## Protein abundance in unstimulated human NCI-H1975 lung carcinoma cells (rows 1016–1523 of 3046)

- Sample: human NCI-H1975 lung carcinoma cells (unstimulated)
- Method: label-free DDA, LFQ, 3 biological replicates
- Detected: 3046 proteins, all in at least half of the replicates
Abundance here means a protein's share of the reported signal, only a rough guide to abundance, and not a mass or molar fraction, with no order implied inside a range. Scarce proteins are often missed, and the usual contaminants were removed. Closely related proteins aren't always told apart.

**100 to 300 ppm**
AIP [O00170]; ALDH1B1 [P30837]; ALYREF [Q86V81]; ANXA11 [P50995]; ANXA6 [P08133]; ANXA7 [P20073]; AP1G1 [O43747]; AP2M1 [Q96CW1]; ASL [P04424]; ATP6V1B2 [P21281]; BAIAP2L1 [Q9UHR4]; BCL2L13 [Q9BXK5].
CMPK1 [P30085]; COPE [O14579]; CPPED1 [Q9BRF8]; CTPS1 [P17812]; CYP1B1 [Q16678]; DDX18 [Q9NVP1]; DIP2B [Q9P265]; DNAJB11 [Q9UBS4]; DNAJC13 [O75165]; DYNC1LI2 [O43237]; ELAC2 [Q9BQ52]; ERLIN2 [O94905].
GALE [Q14376]; GGCT [O75223]; IDH3B [O43837]; IMUP [Q9GZP8]; LAMP1 [P11279]; LRRFIP1 [Q32MZ4]; ME1 [P48163]; MOGS [Q13724]; MPST [P25325]; MSH2 [P43246]; MTA2 [O94776]; MTCH2 [Q9Y6C9].
MTREX [P42285]; MYO18A [Q92614]; NAT10 [Q9H0A0]; NDRG1 [Q92597]; NDUFA9 [Q16795]; NLN [Q9BYT8]; PPP2R2A [P63151]; PRPSAP2 [O60256]; PSMB2 [P49721]; PTMA [P06454]; PTPN1 [P18031]; RBM3 [P98179].
RHOC [P08134]; SAE1 [Q9UBE0]; SAMM50 [Q9Y512]; SDCBP [O00560]; SKP1 [P63208]; SQOR [Q9Y6N5]; SRSF11 [Q05519]; SRSF5 [Q13243]; STXBP2 [Q15833]; TBL1XR1 [Q9BZK7]; TBRG4 [Q969Z0]; TMED2 [Q15363].
TOP2A [P11388]; TOR1AIP1 [Q5JTV8]; UNC45A [Q9H3U1]; VAPA [Q9P0L0].

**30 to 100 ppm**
ABCF3 [Q9NUQ8]; ABHD10 [Q9NUJ1]; ABHD14B [Q96IU4]; ACAA1 [P09110]; ACADM [P11310]; ACBD3 [Q9H3P7]; ACOT1 [Q86TX2]; ADGRE5 [P48960]; ADI1 [Q9BV57]; AIMP2 [Q13155]; AK2 [P54819]; AKR1C3 [P42330]; AKR7A2 [O43488]; ALDH2 [P05091]; ANP32A [P39687]; AP1M1 [Q9BXS5].
AP1M2 [Q9Y6Q5]; AP3M1 [Q9Y2T2]; API5 [Q9BZZ5]; APOL2 [Q9BQE5]; ARF6 [P62330]; ARFGAP1 [Q8N6T3]; ARFGEF1 [Q9Y6D6]; ARHGDIB [P52566]; ARHGEF2 [Q92974]; ARPC3 [O15145]; ATG3 [Q9NT62]; ATP1B3 [P54709]; ATP2B1 [P20020]; ATP6V0A1 [Q93050]; ATXN10 [Q9UBB4]; ATXN2L [Q8WWM7].
B2M [P61769]; BAX [Q07812]; BAZ1B [Q9UIG0]; BCCIP [Q9P287]; BLMH [Q13867]; BMS1 [Q14692]; BOP1 [Q14137]; CAMK2D [Q13557]; CAPZA2 [P47755]; CARM1 [Q86X55]; CASK [O14936]; CASP8 [Q14790]; CCAR1 [Q8IX12]; CCDC124 [Q96CT7]; CCDC6 [Q16204]; CCS [O14618].
CD109 [Q6YHK3]; CD2AP [Q9Y5K6]; CD9 [P21926]; CDC5L [Q99459]; CDK2 [P24941]; CERS2 [Q96G23]; CFL2 [Q9Y281]; CGN [Q9P2M7]; CHCHD3 [Q9NX63]; CHERP [Q8IWX8]; CIRBP [Q14011]; CKAP5 [Q14008]; CLINT1 [Q14677]; CLIP1 [P30622]; CLPP [Q16740]; CMBL [Q96DG6].
CNOT1 [A5YKK6]; COPS3 [Q9UNS2]; COPS5 [Q92905]; COPS6 [Q7L5N1]; CPD [O75976]; CPOX [P36551]; CPSF1 [Q10570]; CPSF6 [Q16630]; CPT1A [P50416]; CPT2 [P23786]; CSNK1A1/CSNK1A1L [P48729]; CSNK2B [P67870]; CSTF1 [Q05048]; CTBP2 [P56545]; CTSA [P10619]; CYCS [P99999].
CYRIB [Q9NUQ9]; DARS2 [Q6PI48]; DAZAP1 [Q96EP5]; DBI [P07108]; DDX23 [Q9BUQ8]; DDX27 [Q96GQ7]; DDX39A [O00148]; DDX42 [Q86XP3]; DFFA [O00273]; DHCR7 [Q9UBM7]; DHRS7 [Q9Y394]; DHX36 [Q9H2U1]; DHX38 [Q92620]; DNAAF5 [Q86Y56]; DNAJA2 [O60884]; DNPEP [Q9ULA0].
DPM1 [O60762]; DPYSL3 [Q14195]; DRG1 [Q9Y295]; DTYMK [P23919]; DUT [P33316]; ECPAS [Q5VYK3]; EFHD2 [Q96C19]; EGFR [P00533]; EHD4 [Q9H223]; EIF1AX/EIF1AY [P47813]; EIF2B1 [Q14232]; EIF2B2 [P49770]; EIF2B4 [Q9UI10]; EIF3J [O75822]; EIF3K [Q9UBQ5]; EIF4E [P06730].
ELOB [Q15370]; EMC1 [Q8N766]; EPB41L1 [Q9H4G0]; EPB41L2 [O43491]; EPCAM [P16422]; ERBIN [Q96RT1]; ERP44 [Q9BS26]; EWSR1 [Q01844]; EXOSC10 [Q01780]; F11R [Q9Y624]; FADS2 [O95864]; FAF2 [Q96CS3]; FAH [P16930]; FAM114A1 [Q8IWE2]; FAM3C [Q92520]; FAM50A [Q14320].
FAU [P62861]; FERMT2 [Q96AC1]; FTH1 [P02794]; FXR2 [P51116]; GAA [P10253]; GALK1 [P51570]; GALM [Q96C23]; GALNT2 [Q10471]; GALNT6 [Q8NCL4]; GAPVD1 [Q14C86]; GATD3 [P0DPI2]; GBA1 [P04062]; GBF1 [Q92538]; GCDH [Q92947]; GCLM [P48507]; GEMIN5 [Q8TEQ6].
GFUS [Q13630]; GHITM [Q9H3K2]; GIPC1 [O14908]; GLUL [P15104]; GMPPB [Q9Y5P6]; GNA11 [P29992]; GNAS [P63092]; GNB1 [P62873]; GNL2 [Q13823]; GNL3 [Q9BVP2]; GOLGB1 [Q14789]; GPHN [Q9NQX3]; GRSF1 [Q12849]; GSTT2B/GSTT2 [P0CG30]; H1-10 [Q92522]; HACD3 [Q9P035].
HAT1 [O14929]; HDAC2 [Q92769]; HDGFL2 [Q7Z4V5]; HEATR1 [Q9H583]; HEXB [P07686]; HKDC1 [Q2TB90]; HMGN2 [P05204]; HMOX2 [P30519]; HNRNPH2 [P55795]; HNRNPLL [Q8WVV9]; HNRNPUL1 [Q9BUJ2]; HSDL2 [Q6YN16]; HSPA14 [Q0VDF9]; HSPA2 [P54652]; HSPA4L [O95757]; HTATSF1 [O43719].
ICAM1 [P05362]; IFIT1 [P09914]; IFIT3 [O14879]; IGF2BP2 [Q9Y6M1]; IK [Q13123]; ILK [Q13418]; IMPDH1 [P20839]; INTS3 [Q68E01]; ISOC2 [Q96AB3]; ITGAV [P06756]; ITGB4 [P16144]; ITPA [Q9BY32]; KIAA1217 [Q5T5P2]; KLC1 [Q07866]; KPNA3 [O00505]; KPNA4 [O00629].
LACTB2 [Q53H82]; LARP1 [Q6PKG0]; LDLR [P01130]; LETM1 [O95202]; LMAN2 [Q12907]; LMO7 [Q8WWI1]; LUC7L3 [O95232]; LYN [P07948]; M6PR [P20645]; MAGOHB [Q96A72]; MAT2B [Q9NZL9]; MBOAT7 [Q96N66]; MCCC1 [Q96RQ3]; MCTS1 [Q9ULC4]; ME2 [P23368]; MEAK7 [Q6P9B6].
MGST1 [P10620]; MGST3 [O14880]; MISP [Q8IVT2]; MLEC [Q14165]; MRE11 [P49959]; MRPS22 [P82650]; MSH6 [P52701]; MTAP [Q13126]; MTDH [Q86UE4]; MUC1 [P15941]; MYADM [Q96S97]; MYO1E [Q12965]; NAA10 [P41227]; NAE1 [Q13564]; NCAPG [Q9BPX3]; NCBP1 [Q09161].
NCKAP1 [Q9Y2A7]; NCLN [Q969V3]; NCOA5 [Q9HCD5]; NCSTN [Q92542]; NDUFS3 [O75489]; NDUFV1 [P49821]; NEDD8 [Q15843]; NEK9 [Q8TD19]; NIF3L1 [Q9GZT8]; NNMT [P40261]; NNT [Q13423]; NOL6 [Q9H6R4]; NPC1 [O15118]; NPLOC4 [Q8TAT6]; NRBP1 [Q9UHY1]; NUDCD3 [Q8IVD9].
NUDT21 [O43809]; NUP133 [Q8WUM0]; NUP153 [P49790]; NUP210 [Q8TEM1]; NUP214 [P35658]; NXN [Q6DKJ4]; OAS3 [Q9Y6K5]; OGA [O60502]; OSBP [P22059]; OXCT1 [P55809]; PABPN1 [Q86U42]; PAFAH1B2 [P68402]; PALM2AKAP2 [Q9Y2D5]; PAPOLA [P51003]; PARP4 [Q9UKK3]; PCMT1 [P22061].
PCYOX1 [Q9UHG3]; PCYT1A [P49585]; PDCD4 [Q53EL6]; PDE12 [Q6L8Q7]; PDP1 [Q9P0J1]; PDS5A [Q29RF7]; PDXDC1 [Q6P996]; PELP1 [Q8IZL8]; PEPD [P12955]; PFN2 [P35080]; PGM3 [O95394]; PGP [A6NDG6]; PICALM [Q13492]; PKP3 [Q9Y446]; PLOD1 [Q02809]; PLOD2 [O00469].
PMM2 [O15305]; PMPCB [O75439]; PMVK [Q15126]; PNN [Q9H307]; PNPLA6 [Q8IY17]; POLDIP2 [Q9Y2S7]; POLR2B [P30876]; POLR2H [P52434]; PPFIA1 [Q13136]; PPL [O60437]; PPME1 [Q9Y570]; PPP1CB [P62140]; PPP1R12A [O14974]; PPP3CA [Q08209]; PPP5C [P53041]; PPP6C [O00743].
PPP6R3 [Q5H9R7]; PRKACB [P22694]; PRPF31 [Q8WWY3]; PRPF4 [O43172]; PRPS1 [P60891]; PRRC1 [Q96M27]; PRRC2C [Q9Y520]; PSMB8 [P28062]; PSMD8 [P48556]; PSME2 [Q9UL46]; PSPH [P78330]; PTBP3 [O95758]; PTGES2 [Q9H7Z7]; PTPA [Q15257]; PTPN23 [Q9H3S7]; PYCR1 [P32322].
PYCR2 [Q96C36]; RAB11FIP1 [Q6WKZ4]; RAB13 [P51153]; RAB27A [P51159]; RAB3GAP1 [Q15042]; RAB3GAP2 [Q9H2M9]; RAB8A [P61006]; RAD23A [P54725]; RAD50 [Q92878]; RAE1 [P78406]; RALA [P11233]; RANBP3 [Q9H6Z4]; RAP2B [P61225]; RBM12 [Q9NTZ6]; RBM4/RBM4B [Q9BWF3]; RFC4 [P35249].
RFC5 [P40937]; RHEB [Q15382]; RO60 [P10155]; ROCK2 [O75116]; RPA2 [P15927]; RPS15 [P62841]; RRP9 [O43818]; SACM1L [Q9NTJ5]; SARNP [P82979]; SART1 [O43290]; SCAMP3 [O14828]; SCARB2 [Q14108]; SCD [O00767]; SCFD1 [Q8WVM8]; SDC1 [P18827]; SEC22B [O75396].
SEC23IP [Q9Y6Y8]; SEC61A1 [P61619]; SELENBP1 [Q13228]; SEPTIN10 [Q9P0V9]; SERPINB5 [P36952]; SF1 [Q15637]; SFXN3 [Q9BWM7]; SGTA [O43765]; SH3BGRL3 [Q9H299]; SH3GL1 [Q99961]; SHMT1 [P34896]; SKIC8 [Q9GZS3]; SLC16A1 [P53985]; SLC1A5 [Q15758]; SLC2A1 [P11166]; SLC7A5 [Q01650].
SLFN5 [Q08AF3]; SLIRP [Q9GZT3]; SMAP [O00193]; SMARCA4 [P51532]; SMU1 [Q2TAY7]; SNRNP40 [Q96DI7]; SNRPA [P09012]; SNRPA1 [P09661]; SNRPD2 [P62316]; SNRPG/SNRPGP15 [P62308]; SNX27 [Q96L92]; SOAT1 [P35610]; SON [P18583]; SPR [P35270]; SPRYD4 [Q8WW59]; SPTLC1 [O15269].
SQLE [Q14534]; SQSTM1 [Q13501]; SRP14 [P37108]; SRP68 [Q9UHB9]; SRP72 [O76094]; SRPK1 [Q96SB4]; SRPRB [Q9Y5M8]; SRRM1 [Q8IYB3]; SSR1 [P43307]; STMN1 [P16949]; STT3A [P46977]; STT3B [Q8TCJ2]; SUGT1 [Q9Y2Z0]; SULT1A4/SULT1A3 [P0DMN0]; SUMO1 [P63165]; SUN1 [O94901].
SUN2 [Q9UH99]; SUPT6H [Q7KZ85]; SURF4 [O15260]; SYMPK [Q92797]; TAF15 [Q92804]; TBCB [Q99426]; TCERG1 [O14776]; TGFBI [Q15582]; TIPRL [O75663]; TKFC [Q3LXA3]; TMCO1 [Q9UM00]; TMED9 [Q9BVK6]; TMEM205 [Q6UW68]; TMEM33 [P57088]; TMOD3 [Q9NYL9]; TMSB4X [P62328].
TNFAIP2 [Q03169]; TNPO3 [Q9Y5L0]; TNS3 [Q68CZ2]; TP53 [P04637]; TP53BP1 [Q12888]; TP53I3 [Q53FA7]; TPP2 [P29144]; TRIP10 [Q15642]; TRIP13 [Q15645]; TRMT1 [Q9NXH9]; TRNT1 [Q96Q11]; TSR1 [Q2NL82]; TUBA4A [P68366]; TUBB4A [P04350]; U2AF1 [Q01081]; U2SURP [O15042].
UAP1 [Q16222]; UBA5 [Q9GZZ9]; UBE2K [P61086]; UBE2M [P61081]; UBE2O [Q9C0C9]; UBQLN1 [Q9UMX0]; UBTF [P17480]; UFD1 [Q92890]; UQCRFS1/UQCRFS1P1 [P47985]; UROD [P06132]; USP10 [Q14694]; UTP14A [Q9BVJ6]; UTRN [P46939]; VAC14 [Q08AM6]; WASHC4 [Q2M389]; WBP11 [Q9Y2W2].
WDR12 [Q9GZL7]; WDR18 [Q9BV38]; WDR3 [Q9UNX4]; WDR36 [Q8NI36]; WDR43 [Q15061]; WDR5 [P61964]; XPNPEP1 [Q9NQW7]; XPO5 [Q9HAV4]; XPO7 [Q9UIA9]; YBX3 [P16989]; ZC3H15 [Q8WU90]; ZFR [Q96KR1].